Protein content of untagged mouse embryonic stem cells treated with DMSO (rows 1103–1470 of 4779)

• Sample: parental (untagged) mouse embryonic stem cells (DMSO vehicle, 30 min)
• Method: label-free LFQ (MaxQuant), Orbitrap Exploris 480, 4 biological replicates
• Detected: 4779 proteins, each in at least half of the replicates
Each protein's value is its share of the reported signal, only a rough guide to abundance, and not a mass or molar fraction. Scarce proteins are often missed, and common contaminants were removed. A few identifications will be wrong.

| gene name | share (%) | seen in |
| --- | --- | --- |
| Sall4 | 0.016 | 4/4 |
| Nxf1 | 0.016 | 4/4 |
| Utp4 | 0.016 | 4/4 |
| Nup160 | 0.016 | 4/4 |
| Poldip3 | 0.016 | 4/4 |
| Tpp2 | 0.016 | 4/4 |
| Epb41 | 0.015 | 4/4 |
| Thumpd1 | 0.015 | 4/4 |
| Zwint | 0.015 | 4/4 |
| Cbr3 | 0.015 | 4/4 |
| Serpinh1 | 0.015 | 4/4 |
| Pgm3 | 0.015 | 4/4 |
| Plrg1 | 0.015 | 4/4 |
| Arpp19 | 0.015 | 4/4 |
| Ncapd2 | 0.015 | 4/4 |
| Pak2 | 0.015 | 4/4 |
| Mtf2 | 0.015 | 4/4 |
| Grwd1 | 0.015 | 4/4 |
| Uggt1 | 0.015 | 4/4 |
| Suz12 | 0.015 | 4/4 |
| Trip12 | 0.015 | 4/4 |
| Cul2 | 0.015 | 4/4 |
| Rrs1 | 0.015 | 4/4 |
| Txndc5 | 0.015 | 4/4 |
| Eppk1 | 0.015 | 4/4 |
| Lsm4 | 0.015 | 4/4 |
| Tomm70 | 0.015 | 4/4 |
| Nat10 | 0.015 | 4/4 |
| Ncaph | 0.015 | 4/4 |
| Gtf2f2 | 0.015 | 4/4 |
| Numa1 | 0.015 | 4/4 |
| Rpa2 | 0.015 | 4/4 |
| Prpf3 | 0.015 | 4/4 |
| Cmpk1 | 0.015 | 4/4 |
| Sec31a | 0.015 | 4/4 |
| Etfb | 0.015 | 4/4 |
| Vps26a | 0.015 | 4/4 |
| Crabp1 | 0.015 | 4/4 |
| Rpl10l | 0.015 | 4/4 |
| Brix1 | 0.015 | 4/4 |
| Atp6v1g1 | 0.015 | 4/4 |
| Atp6v1e1 | 0.015 | 4/4 |
| Hexb | 0.015 | 4/4 |
| Mtap | 0.015 | 4/4 |
| Aldh9a1 | 0.015 | 4/4 |
| Tkfc | 0.015 | 4/4 |
| Pdcd6 | 0.015 | 4/4 |
| Emd | 0.015 | 4/4 |
| Smarca4 | 0.015 | 4/4 |
| Uqcrfs1 | 0.015 | 4/4 |
| Adrm1 | 0.015 | 4/4 |
| Pdcd11 | 0.015 | 4/4 |
| Zc3h13 | 0.015 | 4/4 |
| Tubb3 | 0.015 | 4/4 |
| Ubl5 | 0.015 | 4/4 |
| Wdr18 | 0.015 | 4/4 |
| Cpsf6 | 0.014 | 4/4 |
| Sf3b5 | 0.014 | 4/4 |
| Znf638 | 0.014 | 4/4 |
| Polr2b | 0.014 | 4/4 |
| Apobec3 | 0.014 | 4/4 |
| Itsn1 | 0.014 | 4/4 |
| Rrm2 | 0.014 | 4/4 |
| Gmppb | 0.014 | 4/4 |
| Ipo9 | 0.014 | 4/4 |
| Arl6ip1 | 0.014 | 3/4 |
| Mat2b | 0.014 | 4/4 |
| Rdh11 | 0.014 | 4/4 |
| Pou5f1 | 0.014 | 4/4 |
| Gpx1 | 0.014 | 4/4 |
| Sgta | 0.014 | 4/4 |
| Ap2a2 | 0.014 | 4/4 |
| Fkbp5 | 0.014 | 4/4 |
| Slc2a1 | 0.014 | 4/4 |
| Cdh1 | 0.014 | 4/4 |
| Ubl4a | 0.014 | 4/4 |
| Cnpy4 | 0.014 | 4/4 |
| Hnrnpul2 | 0.014 | 4/4 |
| Pnp | 0.014 | 4/4 |
| Rab8a | 0.014 | 4/4 |
| Chmp4b | 0.014 | 4/4 |
| Skic8 | 0.014 | 4/4 |
| Aldh16a1 | 0.014 | 4/4 |
| Suclg1 | 0.014 | 4/4 |
| Pald1 | 0.014 | 4/4 |
| Hnrnpul1 | 0.014 | 4/4 |
| Uchl1 | 0.014 | 4/4 |
| Dnajb11 | 0.014 | 4/4 |
| Rrbp1 | 0.014 | 4/4 |
| Eif4a2 | 0.014 | 4/4 |
| Bid | 0.014 | 4/4 |
| Napa | 0.014 | 4/4 |
| Gfpt2 | 0.014 | 4/4 |
| Cltb | 0.014 | 4/4 |
| Pitpnb | 0.014 | 4/4 |
| FRRS1 | 0.014 | 4/4 |
| Snw1 | 0.014 | 4/4 |
| Galk1 | 0.014 | 4/4 |
| Qki | 0.014 | 4/4 |
| Atad3a | 0.014 | 4/4 |
| Sar1b | 0.014 | 4/4 |
| Rrp1b | 0.014 | 4/4 |
| Kat7 | 0.014 | 4/4 |
| Myl12b/Myl9 | 0.014 | 4/4 |
| Gga2 | 0.014 | 4/4 |
| Ap1g1 | 0.014 | 4/4 |
| Myl1/Myl3 | 0.014 | 4/4 |
| Tomm20 | 0.014 | 4/4 |
| Ctnnd1 | 0.014 | 4/4 |
| Lta4h | 0.013 | 4/4 |
| Cep55 | 0.013 | 4/4 |
| G6pdx | 0.013 | 4/4 |
| Pelp1 | 0.013 | 4/4 |
| Eea1 | 0.013 | 4/4 |
| Rbfox2/Rbfox1/Rbfox3 | 0.013 | 4/4 |
| Rnf2 | 0.013 | 4/4 |
| Crebbp | 0.013 | 4/4 |
| Ly75 | 0.013 | 4/4 |
| Sh3gl1 | 0.013 | 4/4 |
| Wars1 | 0.013 | 4/4 |
| Wdr76 | 0.013 | 4/4 |
| Smarcd1 | 0.013 | 4/4 |
| Impact | 0.013 | 4/4 |
| Ube2v1 | 0.013 | 4/4 |
| Dcakd | 0.013 | 4/4 |
| Lsm8 | 0.013 | 3/4 |
| Lonp1 | 0.013 | 4/4 |
| Nans | 0.013 | 4/4 |
| Ctcf | 0.013 | 4/4 |
| Ccdc124 | 0.013 | 4/4 |
| Atp5mk | 0.013 | 4/4 |
| Srpk1 | 0.013 | 4/4 |
| Nherf1 | 0.013 | 4/4 |
| Ogdh | 0.013 | 4/4 |
| Dnajb6 | 0.013 | 4/4 |
| Slc25a13 | 0.013 | 4/4 |
| Sh3gl2 | 0.013 | 4/4 |
| Rrp7a | 0.013 | 4/4 |
| Timm50 | 0.013 | 4/4 |
| Cebpz | 0.013 | 4/4 |
| Tmx2 | 0.013 | 4/4 |
| Sfr1 | 0.013 | 4/4 |
| Pafah1b1 | 0.013 | 4/4 |
| Tsr1 | 0.013 | 4/4 |
| Mki67 | 0.013 | 4/4 |
| Ik | 0.013 | 4/4 |
| Prpf6 | 0.013 | 4/4 |
| M6pr | 0.013 | 4/4 |
| Pbdc1 | 0.013 | 4/4 |
| Ube2k | 0.013 | 4/4 |
| Tnpo3 | 0.013 | 4/4 |
| Maz | 0.013 | 4/4 |
| Spr | 0.013 | 4/4 |
| Huwe1 | 0.013 | 4/4 |
| Utp15 | 0.013 | 4/4 |
| Birc6 | 0.013 | 4/4 |
| Diaph1 | 0.013 | 4/4 |
| Nip7 | 0.013 | 4/4 |
| Hars1 | 0.013 | 4/4 |
| Esd | 0.013 | 4/4 |
| Gclm | 0.013 | 4/4 |
| Chmp1a | 0.013 | 4/4 |
| Selenoh | 0.013 | 4/4 |
| Ptpa | 0.013 | 4/4 |
| Rnaseh2b | 0.013 | 4/4 |
| Anxa4 | 0.013 | 4/4 |
| Glod4 | 0.013 | 4/4 |
| Uqcrh | 0.013 | 4/4 |
| Arid1a | 0.013 | 4/4 |
| Twf2 | 0.013 | 4/4 |
| Tbl3 | 0.013 | 4/4 |
| Wdr75 | 0.013 | 4/4 |
| Mtarc2 | 0.013 | 4/4 |
| Aspscr1 | 0.013 | 4/4 |
| Rpf2 | 0.013 | 4/4 |
| Nup54 | 0.013 | 4/4 |
| Rab1b | 0.013 | 4/4 |
| Nampt | 0.013 | 4/4 |
| Cisd1 | 0.013 | 4/4 |
| Nup155 | 0.013 | 4/4 |
| Ubqln2 | 0.013 | 4/4 |
| Timm44 | 0.013 | 4/4 |
| Kdm1a | 0.013 | 4/4 |
| Dis3 | 0.013 | 4/4 |
| Rfc3 | 0.013 | 4/4 |
| Fhip2a | 0.013 | 2/4 |
| Anp32e | 0.012 | 4/4 |
| Prpf31 | 0.012 | 4/4 |
| Hadha | 0.012 | 4/4 |
| Fermt2 | 0.012 | 4/4 |
| Pwp1 | 0.012 | 4/4 |
| Nes | 0.012 | 4/4 |
| Nsa2 | 0.012 | 4/4 |
| Mad2l1 | 0.012 | 4/4 |
| Arpc5 | 0.012 | 4/4 |
| Ddah2 | 0.012 | 4/4 |
| Akap9 | 0.012 | 4/4 |
| Hsd17b10 | 0.012 | 4/4 |
| Bag6 | 0.012 | 4/4 |
| Slain1 | 0.012 | 4/4 |
| Znf48 | 0.012 | 4/4 |
| Plpbp | 0.012 | 4/4 |
| Smarce1 | 0.012 | 4/4 |
| Ube2z | 0.012 | 4/4 |
| Pitrm1 | 0.012 | 4/4 |
| Esrrb | 0.012 | 4/4 |
| Ppan | 0.012 | 4/4 |
| Gfm1 | 0.012 | 4/4 |
| Dctpp1 | 0.012 | 4/4 |
| Bola2 | 0.012 | 4/4 |
| Lrrc47 | 0.012 | 4/4 |
| Usp38 | 0.012 | 3/4 |
| Gtf2i | 0.012 | 4/4 |
| Nomo1 | 0.012 | 4/4 |
| Nucb1 | 0.012 | 4/4 |
| Hk1 | 0.012 | 4/4 |
| Pak1ip1 | 0.012 | 4/4 |
| Dnajc9 | 0.012 | 4/4 |
| Syne2 | 0.012 | 4/4 |
| Pml | 0.012 | 4/4 |
| Anln | 0.012 | 4/4 |
| Itga6 | 0.012 | 4/4 |
| Ttc1 | 0.012 | 4/4 |
| Nsmce3 | 0.012 | 4/4 |
| Agfg1 | 0.012 | 4/4 |
| Hnrnpll | 0.012 | 4/4 |
| Baz2a | 0.012 | 4/4 |
| Pum1 | 0.012 | 4/4 |
| Atp6v1h | 0.012 | 4/4 |
| Dnajc2 | 0.012 | 4/4 |
| Katnb1 | 0.012 | 4/4 |
| Wapl | 0.012 | 4/4 |
| Eif2b5 | 0.012 | 4/4 |
| Nup107 | 0.012 | 4/4 |
| Elp1 | 0.012 | 4/4 |
| Ppp2r2a | 0.012 | 4/4 |
| Zfr | 0.012 | 4/4 |
| Ppp6c | 0.012 | 4/4 |
| Ppm1b | 0.012 | 4/4 |
| Mocs3 | 0.012 | 4/4 |
| Mix23 | 0.012 | 4/4 |
| Ythdc2 | 0.012 | 3/4 |
| Dnm1l | 0.012 | 4/4 |
| Smarcb1 | 0.012 | 4/4 |
| Oard1 | 0.012 | 4/4 |
| Prdx3 | 0.012 | 4/4 |
| Ubqln4 | 0.012 | 4/4 |
| Usp48 | 0.012 | 4/4 |
| Ccs | 0.012 | 4/4 |
| Fblim1 | 0.012 | 4/4 |
| Jup | 0.012 | 4/4 |
| Ralb | 0.012 | 4/4 |
| Map1b | 0.012 | 4/4 |
| Bud31 | 0.012 | 4/4 |
| Gng5 | 0.012 | 4/4 |
| Hmmr | 0.012 | 4/4 |
| Kif11 | 0.012 | 4/4 |
| Nudt5 | 0.012 | 4/4 |
| Rpp30 | 0.012 | 4/4 |
| Hdlbp | 0.012 | 4/4 |
| Scd1 | 0.012 | 4/4 |
| Prpsap2 | 0.012 | 4/4 |
| Nup50 | 0.012 | 4/4 |
| Trnt1 | 0.012 | 4/4 |
| Ssbp1 | 0.012 | 4/4 |
| Dnm2 | 0.012 | 4/4 |
| Zfp57 | 0.012 | 4/4 |
| Acot9 | 0.012 | 4/4 |
| Cops7a | 0.012 | 4/4 |
| Ngdn | 0.012 | 4/4 |
| Trip13 | 0.012 | 4/4 |
| Rbm10 | 0.011 | 4/4 |
| Arhgap1 | 0.011 | 4/4 |
| Cwc15 | 0.011 | 4/4 |
| Emg1 | 0.011 | 4/4 |
| Nipbl | 0.011 | 4/4 |
| Sucla2 | 0.011 | 4/4 |
| Cdk2 | 0.011 | 4/4 |
| Plekhf2 | 0.011 | 4/4 |
| Dctn1 | 0.011 | 4/4 |
| Acp6 | 0.011 | 4/4 |
| Vps4b | 0.011 | 4/4 |
| Eci1 | 0.011 | 4/4 |
| Ptk7 | 0.011 | 4/4 |
| Ythdc1 | 0.011 | 4/4 |
| Gps1 | 0.011 | 4/4 |
| Anxa11 | 0.011 | 4/4 |
| Mtch1 | 0.011 | 4/4 |
| Sart3 | 0.011 | 4/4 |
| Kras | 0.011 | 4/4 |
| Frg1 | 0.011 | 4/4 |
| Rad21 | 0.011 | 4/4 |
| Exosc10 | 0.011 | 4/4 |
| Larp1 | 0.011 | 4/4 |
| Max | 0.011 | 4/4 |
| Pdcd6ip | 0.011 | 4/4 |
| Impa1 | 0.011 | 4/4 |
| Kirrel1 | 0.011 | 4/4 |
| Dync1i2 | 0.011 | 4/4 |
| Nudt16l1 | 0.011 | 4/4 |
| Ctsd | 0.011 | 4/4 |
| Nisch | 0.011 | 4/4 |
| Dlst | 0.011 | 4/4 |
| Nle1 | 0.011 | 4/4 |
| Cul1 | 0.011 | 4/4 |
| Sec62 | 0.011 | 4/4 |
| Cops5 | 0.011 | 4/4 |
| Acads | 0.011 | 4/4 |
| Gstp1 | 0.011 | 4/4 |
| Clpp | 0.011 | 4/4 |
| Creb1 | 0.011 | 4/4 |
| Uqcrb | 0.011 | 4/4 |
| Ubxn7 | 0.011 | 4/4 |
| Alg13 | 0.011 | 4/4 |
| Hexim1 | 0.011 | 4/4 |
| Zmat2 | 0.011 | 4/4 |
| Rfc2 | 0.011 | 4/4 |
| Cryz | 0.011 | 4/4 |
| Ufc1 | 0.011 | 4/4 |
| Bcat2 | 0.011 | 4/4 |
| Eml2 | 0.011 | 4/4 |
| Cryzl1 | 0.011 | 4/4 |
| Ddx56 | 0.011 | 4/4 |
| Rfc4 | 0.011 | 4/4 |
| Pfkm | 0.011 | 4/4 |
| Pwp2 | 0.011 | 4/4 |
| Lin28a | 0.011 | 4/4 |
| Arhgap21 | 0.011 | 4/4 |
| Pgm2 | 0.011 | 4/4 |
| Fam169a | 0.011 | 4/4 |
| Acot7 | 0.011 | 4/4 |
| Wdhd1 | 0.011 | 4/4 |
| Senp3 | 0.011 | 4/4 |
| Gigyf2 | 0.011 | 4/4 |
| Ddx20 | 0.011 | 4/4 |
| Cenpv | 0.011 | 4/4 |
| Akap8 | 0.011 | 4/4 |
| Sdhc | 0.011 | 4/4 |
| Fbxo22 | 0.011 | 4/4 |
| Polr2a | 0.011 | 4/4 |
| Grb2 | 0.011 | 4/4 |
| Kpna1 | 0.011 | 4/4 |
| Ndufa2 | 0.011 | 4/4 |
| Pacsin2 | 0.011 | 4/4 |
| Zc3h18 | 0.011 | 4/4 |
| Psmd5 | 0.011 | 4/4 |
| Gtf3c1 | 0.011 | 4/4 |
| Lsm6 | 0.011 | 4/4 |
| Dctn2 | 0.011 | 4/4 |
| Rnmt | 0.011 | 4/4 |
| Ctnnbl1 | 0.011 | 4/4 |
| Drg2 | 0.011 | 4/4 |
| Dynlrb1 | 0.011 | 4/4 |
| Tial1 | 0.011 | 4/4 |
| Sec23a | 0.011 | 4/4 |
| Memo1 | 0.011 | 4/4 |
| Gipc1 | 0.011 | 4/4 |
| Nfu1 | 0.011 | 4/4 |
| Ranbp3 | 0.011 | 4/4 |
| Rbpms | 0.011 | 4/4 |
| Gabarapl2 | 0.011 | 4/4 |
| Lage3 | 0.011 | 4/4 |
| Nup37 | 0.011 | 4/4 |
| Trim71 | 0.011 | 4/4 |
| Slc12a7 | 0.011 | 4/4 |
| Msto1 | 0.011 | 4/4 |
| Pno1 | 0.011 | 4/4 |
| Ppp4r3a | 0.011 | 4/4 |